== Arctigenin ==

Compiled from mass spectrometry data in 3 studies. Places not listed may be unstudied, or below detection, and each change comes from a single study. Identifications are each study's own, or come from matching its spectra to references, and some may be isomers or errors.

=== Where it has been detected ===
- plant tissue (Forsythia viridissima)	1 study
- leaf (Piper)	1 study
- plant extract (Piper nigrum)	1 study